CSNK1A1, Casein kinase I isoform alpha in Sus scrofa

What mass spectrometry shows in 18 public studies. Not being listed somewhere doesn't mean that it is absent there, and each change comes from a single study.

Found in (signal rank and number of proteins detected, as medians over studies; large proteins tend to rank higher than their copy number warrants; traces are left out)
sperm; #420 of 1700 (1 study)
cecum; #710 of 3500 (1 study)
sperm; #510 of 1500 (2 studies, 500 to 520)
duodenum; #1000 of 3500 (1 study)
anterior pituitary cells; #1700 of 6400 (1 study)
stomach pylorus; #1200 of 3000 (1 study)
lung; #1800 of 6100 (1 study)
caudate nucleus; #1700 of 5100 (1 study)
stomach fundus; #1200 of 2400 (1 study)
pancreatic ductal organoids; #2300 of 8300 (1 study)
ileum; #1500 of 3300 (1 study)
kidney; #1600 of 3300 (1 study)
proximal colon; #1600 of 3500 (1 study)
right atrium; #2100 of 5200 (1 study)
left atrium; #2300 of 5200 (1 study)
right ventricle; #2300 of 5000 (1 study)
skeletal muscle; #1800 of 3000 (1 study)
granulosa cells; #2300 of 4300 (1 study)
longissimus dorsi muscle; #2700 of 5100 (1 study)
left ventricle; #2600 of 5000 (1 study)
pancreas; #3200 of 6500 (2 studies, 3100 to 3300)
liver; #3100 of 5600 (1 study)
cerebral cortex; #2900 of 4600 (1 study)
pituitary gland; #3900 of 6400 (1 study)
endometrium; #3500 of 5100 (1 study)

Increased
longissimus dorsi muscle of small-body Lijiang pigs | 6 months vs 0 months old, small-body Lijiang pigs | 1.5x (n=3)